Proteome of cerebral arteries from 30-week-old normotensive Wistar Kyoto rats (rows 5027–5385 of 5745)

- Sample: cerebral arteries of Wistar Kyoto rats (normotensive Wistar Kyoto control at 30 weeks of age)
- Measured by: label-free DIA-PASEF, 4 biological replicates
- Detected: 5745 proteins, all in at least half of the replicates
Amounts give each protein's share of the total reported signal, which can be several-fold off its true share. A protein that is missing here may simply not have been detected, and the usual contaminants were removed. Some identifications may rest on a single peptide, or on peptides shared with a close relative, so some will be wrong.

Mindy2: 14 ppm; Ggt7 (Glutathione hydrolase 7): 14 ppm; Xylb (Xylulose kinase): 14 ppm; Nde1 (Nuclear distribution protein nudE homolog 1): 14 ppm; Mtrr (Methionine synthase reductase): 14 ppm; Tmem63b: 14 ppm; Zswim8: 14 ppm; C2cd5: 14 ppm; Sgca: 14 ppm; Zwint (Outer kinetochore KNL1 complex subunit ZWINT): 14 ppm; Pros1 (Vitamin K-dependent protein S): 14 ppm; Pgam5 (Serine/threonine-protein phosphatase PGAM5, mitochondrial): 14 ppm; Itgax: 14 ppm; Ehbp1: 14 ppm.
Arhgef10: 14 ppm; Ubr2: 14 ppm; Lrch4: 14 ppm; Wdr81 (WD repeat-containing protein 81): 14 ppm; Rap2c: 14 ppm; Lipt2: 14 ppm; Slc19a1 (Reduced folate transporter): 14 ppm; Parp9: 14 ppm; Nat10: 14 ppm; Vps37b: 14 ppm; Tpcn1 (Two pore calcium channel protein 1): 14 ppm; Srp14: 14 ppm; Gjb2 (Gap junction beta-2 protein): 14 ppm; Slc25a26: 14 ppm.
Npr1 (Atrial natriuretic peptide receptor 1): 14 ppm; RGD1308134: 14 ppm; Tyw1: 14 ppm; Ik (Protein Red): 14 ppm; Tspan3: 14 ppm; Paf1 (RNA polymerase II-associated factor 1 homolog): 14 ppm; Fbxl22: 14 ppm; Eps8 (Epidermal growth factor receptor kinase substrate 8): 14 ppm; Nmd3: 14 ppm; Tpk1: 14 ppm; Map3k5: 14 ppm; Ppp2r1b (Serine/threonine-protein phosphatase 2A 65 kDa regulatory subunit A beta isoform): 14 ppm; Bcl2l13: 14 ppm; Qtrt2: 14 ppm.
Tut7: 14 ppm; Foxp1 (Forkhead box protein P1): 14 ppm; Gdpd2: 14 ppm; Lrrc75a: 14 ppm; Npl (N-acetylneuraminate lyase): 14 ppm; Emc10 (ER membrane protein complex subunit 10): 13 ppm; Mrps21: 13 ppm; Fbxo38: 13 ppm; Mrps16: 13 ppm; Ns5atp4: 13 ppm; Ring1 (E3 ubiquitin-protein ligase RING1): 13 ppm; Rpl8 (Large ribosomal subunit protein uL2): 13 ppm; Ccnyl1: 13 ppm; Peds1: 13 ppm.
Pcdh18: 13 ppm; Vgf (Neurosecretory protein VGF): 13 ppm; Plekhm2: 13 ppm; Ppp1r1b (Protein phosphatase 1 regulatory subunit 1B): 13 ppm; Apip: 13 ppm; Slc39a12: 13 ppm; Rab3d (GTP-binding protein Rab-3D): 13 ppm; Fads3 (Fatty acid desaturase 3): 13 ppm; Sars2: 13 ppm; Pnn: 13 ppm; Galnt16: 13 ppm; Map3k7 (Mitogen-activated protein kinase kinase kinase 7): 13 ppm; Ndel1 (Nuclear distribution protein nudE-like 1): 13 ppm; Vac14 (Protein VAC14 homolog): 13 ppm.
Rbks: 13 ppm; Chpf2: 13 ppm; Smurf2: 13 ppm; Ddc (Aromatic-L-amino-acid decarboxylase): 13 ppm; Pag1 (Phosphoprotein associated with glycosphingolipid-enriched microdomains 1): 13 ppm; Gnpda2: 13 ppm; Prmt7 (Protein arginine N-methyltransferase 7): 13 ppm; Mef2d (Myocyte-specific enhancer factor 2D): 13 ppm; Sh2b1 (SH2B adapter protein 1): 13 ppm; Mvb12b: 13 ppm; Cstf3: 13 ppm; Abcg2 (Broad substrate specificity ATP-binding cassette transporter ABCG2): 13 ppm; Nlgn3 (Neuroligin-3): 13 ppm; Tbk1: 13 ppm.
Znf260 (Zinc finger protein 260): 13 ppm; Kbtbd11: 13 ppm; Golga1: 13 ppm; Sap30l: 13 ppm; Mitd1 (MIT domain-containing protein 1): 13 ppm; Calhm2 (Calcium homeostasis modulator protein 2): 13 ppm; Ptprs (Receptor-type tyrosine-protein phosphatase S): 13 ppm; Garre1: 13 ppm; P4htm: 13 ppm; Mrps17: 13 ppm; Tbc1d24: 13 ppm; Bbs2 (BBSome complex member BBS2): 13 ppm; Snap29 (Synaptosomal-associated protein 29): 13 ppm; Degs2 (Sphingolipid delta(4)-desaturase/C4-monooxygenase DES2): 13 ppm.
Htatip2 (Protein HTATIP2): 13 ppm; Snx16 (Sorting nexin-16): 13 ppm; Grin2c (Glutamate receptor ionotropic, NMDA 2C): 13 ppm; Ttc39b (Tetratricopeptide repeat protein 39B): 13 ppm; Tnfrsf11b (Tumor necrosis factor receptor superfamily member 11B): 13 ppm; Mrpl44: 13 ppm; Brd9: 13 ppm; Cend1 (Cell cycle exit and neuronal differentiation protein 1): 13 ppm; Art3: 13 ppm; Mgst3: 13 ppm; Itih1: 13 ppm; Clmp (CXADR-like membrane protein): 13 ppm; Bnip2: 13 ppm; Nrp2 (Neuropilin-2): 13 ppm.
Tpgs1: 13 ppm; Ints13: 13 ppm; Rnf40 (E3 ubiquitin-protein ligase BRE1B): 13 ppm; Gfod1: 13 ppm; Slc31a1 (High affinity copper uptake protein 1): 12 ppm; B9d2 (B9 domain-containing protein 2): 12 ppm; Mbd3: 12 ppm; Use1: 12 ppm; C9 (Complement component C9): 12 ppm; Fbn2: 12 ppm; Mrrf (Ribosome-recycling factor, mitochondrial): 12 ppm; Serpina4: 12 ppm; Ears2: 12 ppm; Dgkb (Diacylglycerol kinase beta): 12 ppm.
Apob (Apolipoprotein B-100): 12 ppm; Nr2f2 (COUP transcription factor 2): 12 ppm; Pwp1: 12 ppm; Gimap9: 12 ppm; Nufip2: 12 ppm; Bloc1s4: 12 ppm; Stx5 (Syntaxin-5): 12 ppm; Mrpl18: 12 ppm; Dync2h1 (Cytoplasmic dynein 2 heavy chain 1): 12 ppm; Usp10 (Ubiquitin carboxyl-terminal hydrolase 10): 12 ppm; Ankrd28: 12 ppm; Thoc5 (THO complex subunit 5 homolog): 12 ppm; Atp7a (Copper-transporting ATPase 1): 12 ppm; Ppp1r8: 12 ppm.
Tpbg (Trophoblast glycoprotein): 12 ppm; Nfkbia (NF-kappa-B inhibitor alpha): 12 ppm; Aftph: 12 ppm; Homer3 (Homer protein homolog 3): 12 ppm; Rbm22 (Pre-mRNA-splicing factor RBM22): 12 ppm; Mtmr3 (Phosphatidylinositol-3,5-bisphosphate 3-phosphatase MTMR3): 12 ppm; Ctdspl2 (CTD small phosphatase-like protein 2): 12 ppm; Adgrl3 (Adhesion G protein-coupled receptor L3): 12 ppm; Gng3: 12 ppm; Krit1: 12 ppm; Rnf146 (E3 ubiquitin-protein ligase RNF146): 12 ppm; Pigg: 12 ppm; Cemip2: 12 ppm; Fbxl15 (F-box/LRR-repeat protein 15): 12 ppm.
Plekha1: 12 ppm; RGD1310429: 12 ppm; Akap8 (A-kinase anchor protein 8): 12 ppm; Cd300le (Cd300 molecule-like family member D): 12 ppm; Rbl1 (Retinoblastoma-like protein 1): 12 ppm; Macroh2a2: 12 ppm; Itgb8: 12 ppm; Ttc19 (Tetratricopeptide repeat protein 19, mitochondrial): 12 ppm; Ncbp2as2: 12 ppm; Ddx50: 12 ppm; Maz: 12 ppm; Polr1b (DNA-directed RNA polymerase I subunit RPA2): 12 ppm; Arhgap26: 12 ppm; Scaf4 (SR-related and CTD-associated factor 4): 12 ppm.
Plekhg2: 12 ppm; Tsc22d3 (TSC22 domain family protein 3): 12 ppm; Efr3b: 12 ppm; Trex1: 12 ppm; Lifr (Leukemia inhibitory factor receptor): 12 ppm; Isg20: 12 ppm; Cpd (Carboxypeptidase D): 12 ppm; Vps35l (VPS35 endosomal protein-sorting factor-like): 12 ppm; Wdr6 (tRNA (34-2'-O)-methyltransferase regulator WDR6): 12 ppm; LOC679594: 12 ppm; Rgs18 (Regulator of G-protein signaling 18): 12 ppm; Simc1 (SUMO-interacting motif-containing protein 1): 12 ppm; Wnt5b: 12 ppm; Rbm17: 12 ppm.
Slc25a36: 12 ppm; Tbck: 12 ppm; C1qtnf2: 12 ppm; Ppwd1: 12 ppm; Naa20: 12 ppm; Pigo: 12 ppm; Med22 (Mediator of RNA polymerase II transcription subunit 22): 12 ppm; Mtfmt (Methionyl-tRNA formyltransferase, mitochondrial): 12 ppm; Naa80: 12 ppm; Slc1a4: 12 ppm; Gimap1: 12 ppm; Clec14a: 12 ppm; Tspan5 (Tetraspanin-5): 12 ppm; Cfap36 (Cilia- and flagella-associated protein 36): 12 ppm.
Dhrs11: 12 ppm; Tm7sf3 (Transmembrane 7 superfamily member 3): 12 ppm; Fn3k: 12 ppm; Ift172 (Intraflagellar transport protein 172 homolog): 11 ppm; Gnpat (Dihydroxyacetone phosphate acyltransferase): 11 ppm; Kctd10 (BTB/POZ domain-containing adapter for CUL3-mediated RhoA degradation protein 3): 11 ppm; Tbc1d13: 11 ppm; Mrpl23 (Large ribosomal subunit protein uL23m): 11 ppm; Slc38a2 (Sodium-coupled neutral amino acid symporter 2): 11 ppm; Polr2g (DNA-directed RNA polymerase II subunit RPB7): 11 ppm; Xrcc4: 11 ppm; Rin3: 11 ppm; Map2k6: 11 ppm; Ahi1 (Jouberin): 11 ppm.
Cdc40: 11 ppm; Mpo: 11 ppm; Snrpd2: 11 ppm; Tdrd3 (Tudor domain-containing protein 3): 11 ppm; Tbc1d4: 11 ppm; Cfdp1 (Craniofacial development protein 1): 11 ppm; Ddx19a: 11 ppm; Sidt2 (SID1 transmembrane family member 2): 11 ppm; Dnajc25 (DnaJ homolog subfamily C member 25): 11 ppm; Iws1 (Protein IWS1 homolog): 11 ppm; Pdcd2l: 11 ppm; Trmt1l (tRNA (guanine(27)-N(2))-dimethyltransferase): 11 ppm; Samd4a (Protein Smaug homolog 1): 11 ppm; Kpna1 (Importin subunit alpha-5): 11 ppm.
Whrn (Whirlin): 11 ppm; Icam5: 11 ppm; Sec14l2 (SEC14-like protein 2): 11 ppm; Phlda3 (Pleckstrin homology-like domain family A member 3): 11 ppm; Fam98c: 11 ppm; Optn (Optineurin): 11 ppm; Pold1 (DNA polymerase delta catalytic subunit): 11 ppm; Nudt18 (8-oxo-dGDP phosphatase NUDT18): 11 ppm; Dcaf11 (DDB1- and CUL4-associated factor 11): 11 ppm; Pogz: 11 ppm; Mapkapk3 (MAP kinase-activated protein kinase 3): 11 ppm; Arfrp1 (ADP-ribosylation factor-related protein 1): 11 ppm; Inhca: 11 ppm; Top3b: 11 ppm.
C1h11orf58: 11 ppm; Dcaf1: 11 ppm; Gbp6: 11 ppm; Ahctf1: 11 ppm; Ap3s2: 11 ppm; Sqle (Squalene monooxygenase): 11 ppm; Ecd: 11 ppm; Myl12b (Myosin regulatory light chain 12B): 11 ppm; Tacc2: 11 ppm; Retreg3: 11 ppm; Zfyve16: 11 ppm; Coa4: 11 ppm; Hnrnpa3 (Heterogeneous nuclear ribonucleoprotein A3): 11 ppm; Bcas1 (Breast carcinoma-amplified sequence 1 homolog): 11 ppm.
Ttr (Transthyretin): 11 ppm; Srrm1: 11 ppm; Hid1: 11 ppm; Npc1: 10 ppm; Cspg5 (Chondroitin sulfate proteoglycan 5): 10 ppm; Synpr (Synaptoporin): 10 ppm; Ltbr: 10 ppm; Ext2: 10 ppm; Wdfy3: 10 ppm; Magi3 (Membrane-associated guanylate kinase, WW and PDZ domain-containing protein 3): 10 ppm; Yrdc (Threonylcarbamoyl-AMP synthase): 10 ppm; Rchy1: 10 ppm; Pard3 (Partitioning defective 3 homolog): 10 ppm; Smg8: 10 ppm.
Mme (Neprilysin): 10 ppm; Ubac1 (Ubiquitin-associated domain-containing protein 1): 10 ppm; Cep170: 10 ppm; Svip (Small VCP/p97-interacting protein): 10 ppm; Gtf3c2: 10 ppm; S100a8 (Protein S100-A8): 10 ppm; Exosc6: 10 ppm; Ccdc9: 10 ppm; Rbfa: 10 ppm; Crppa (D-ribitol-5-phosphate cytidylyltransferase): 10 ppm; Ikzf5: 10 ppm; Stx18 (Syntaxin-18): 10 ppm; Thoc6 (THO complex subunit 6 homolog): 10 ppm; Tmem132a (Transmembrane protein 132A): 10 ppm.
Ctsf: 10 ppm; Gimap8 (GTPase IMAP family member 8): 10 ppm; Cdk9 (Cyclin-dependent kinase 9): 10 ppm; Mtmr7: 10 ppm; B4gat1: 10 ppm; Creg1: 10 ppm; Nosip: 10 ppm; Snupn (Snurportin-1): 10 ppm; Rnf2 (E3 ubiquitin-protein ligase RING2): 10 ppm; Cldn5 (Claudin-5): 10 ppm; Trio (Triple functional domain protein): 10 ppm; Fads6: 10 ppm; Mrps6: 10 ppm; Itfg2: 10 ppm.
Dcun1d3 (DCN1-like protein 3): 10 ppm; Adamts1 (A disintegrin and metalloproteinase with thrombospondin motifs 1): 10 ppm; Bcl10 (B-cell lymphoma/leukemia 10): 10 ppm; Srcin1 (SRC kinase signaling inhibitor 1): 10 ppm; Ppp1r10 (Serine/threonine-protein phosphatase 1 regulatory subunit 10): 9.9 ppm; Frrs1: 9.9 ppm; Snx7: 9.9 ppm; Larp4b: 9.9 ppm; Zdhhc3 (Palmitoyltransferase ZDHHC3): 9.9 ppm; Ubfd1: 9.9 ppm; Wdsub1 (WD repeat, SAM and U-box domain-containing protein 1): 9.9 ppm; Slc25a32: 9.9 ppm; Sirpb2: 9.9 ppm; Gle1 (mRNA export factor GLE1): 9.9 ppm.
Apoa4 (Apolipoprotein A-IV): 9.9 ppm; Hace1 (E3 ubiquitin-protein ligase HACE1): 9.8 ppm; Sgtb (Small glutamine-rich tetratricopeptide repeat-containing protein beta): 9.8 ppm; Dennd6a: 9.8 ppm; Soga3: 9.8 ppm; Dgkg (Diacylglycerol kinase gamma): 9.7 ppm; Cpne7 (Copine-7): 9.7 ppm; Ctr9: 9.7 ppm; Avl9: 9.7 ppm; Atrn (Attractin): 9.7 ppm; Serpina6 (Corticosteroid-binding globulin): 9.6 ppm; Cdk18 (Cyclin-dependent kinase 18): 9.6 ppm; Ndrg4 (Protein NDRG4): 9.6 ppm; Dipk1a: 9.6 ppm.
Sik3: 9.6 ppm; Atg4b (Cysteine protease ATG4B): 9.6 ppm; N4bp2l2 (NEDD4-binding protein 2-like 2): 9.6 ppm; Snx32: 9.6 ppm; Maged1 (Melanoma-associated antigen D1): 9.5 ppm; Slc22a5 (Organic cation/carnitine transporter 2): 9.5 ppm; Ubqln4: 9.5 ppm; Nfkbib (NF-kappa-B inhibitor beta): 9.5 ppm; Txnip (Thioredoxin-interacting protein): 9.5 ppm; ENSRNOG00000068788: 9.5 ppm; Vmp1 (Vacuole membrane protein 1): 9.4 ppm; Nop2: 9.4 ppm; Bid (BH3-interacting domain death agonist): 9.4 ppm; Phykpl: 9.4 ppm.
Dcp1b: 9.4 ppm; Ncbp1 (Nuclear cap-binding protein subunit 1): 9.4 ppm; Zhx3 (Zinc fingers and homeoboxes protein 3): 9.4 ppm; Cd4 (T-cell surface glycoprotein CD4): 9.4 ppm; Mgrn1 (E3 ubiquitin-protein ligase MGRN1): 9.3 ppm; Eif2d (Eukaryotic translation initiation factor 2D): 9.3 ppm; Heg1: 9.3 ppm; LOC100910996: 9.3 ppm; Atp11a: 9.3 ppm; Cog2: 9.3 ppm; Fam107a (Actin-associated protein FAM107A): 9.3 ppm; Rit1: 9.2 ppm; Ppp4c (Serine/threonine-protein phosphatase 4 catalytic subunit): 9.2 ppm; Igsf1 (Immunoglobulin superfamily member 1): 9.2 ppm.
Ntpcr: 9.2 ppm; Dhx38: 9.2 ppm; Ppbp: 9.2 ppm; Dennd4a: 9.1 ppm; Nrxn1: 9.1 ppm; F10 (Coagulation factor X): 9.1 ppm; Ifnar2: 9.1 ppm; Ctif: 9 ppm; Patl1 (Protein PAT1 homolog 1): 9 ppm.